== Homo sapiens PADI3 Protein-arginine deiminase type-3 ==

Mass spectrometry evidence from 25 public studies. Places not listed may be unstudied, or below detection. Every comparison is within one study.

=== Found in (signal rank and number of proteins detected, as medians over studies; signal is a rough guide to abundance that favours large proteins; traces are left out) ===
  hair shaft | #120 of 440 (2 studies, 100 to 140)
  urothelial cells (Homo sapiens with BK polyomavirus) | #1200 of 7500 (1 study)
  urothelial cells | #1300 of 7500 (1 study)
  mammary xenograft tumor (Homo sapiens with Mus musculus) | #1700 of 8300 (1 study)
  pancreatic ductal adenocarcinoma cells | #780 of 1400 (1 study)
  urinary bladder | #1200 of 3100 (2 studies, 400 to 1900)
  BT-20 cells | #2000 of 8100 (1 study)
  MDA-MB-415 cells | #1700 of 4000 (1 study)
  HCC1937 cells | #1900 of 4100 (1 study)
  HT-29 cells | #3900 of 9400 (2 studies, 3800 to 4100)
  lung | #4100 of 7800 (2 studies, 1800 to 6500)
  T47D cells | #3800 of 5900 (3 studies, 1900 to 3900)
  MCF7 and T47D cells | #5100 of 7400 (1 study)

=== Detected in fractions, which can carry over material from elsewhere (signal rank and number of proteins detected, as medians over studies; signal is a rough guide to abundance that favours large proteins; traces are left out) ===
  saliva, extracellular vesicles | #180 of 1100 (1 study)

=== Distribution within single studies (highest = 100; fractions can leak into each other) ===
  T47D cells 100, BT-20 cells 24, MDA-MB-157 cells 20, HCC1419 cells 11, down to HCC1143 cells 9
  MDA-MB-415 cells 100, HCC1937 cells 78, T47D cells 70, BT-20 cells 8, down to MCF7 cells 3
  SK-MEL-1 cells 100, RPMI-7951 cells 9, A375 cells 1

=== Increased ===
  cisplatin vs dimethylformamide vehicle — human A549 lung carcinoma cells — 1.5-fold (n=5)
  squamous cell carcinoma vs adenocarcinoma — early-stage non-small cell lung cancer tumours — 2.1-fold (n=32)
  FGF2 (24 h) vs control — human MCF-7 breast cancer cells — quantified only in FGF2 24 h (n=3)
  FGF4 (24 h) vs control — human MCF-7 breast cancer cells — quantified only in FGF4 24 h (n=3)
  RMC-7977 (24 h) vs DMSO — human PANC-1 pancreatic cancer cells — 2-fold (n=3)
  RMC-7977 (168 h) vs DMSO — human PANC-1 pancreatic cancer cells — 7.5-fold (n=3)
  500 nM decitabine vs untreated — human SKOV3-IP1 ovarian cancer cells — quantified only in decitabine (n=3)
  hypoxia vs normoxia, both at pH 6.4 — human SW1222 colorectal cancer cells — 2.8-fold (n=3)
  acidic pH 6.4 vs pH 7.4, both in hypoxia — human SW1222 colorectal cancer cells — 2.7-fold (n=3)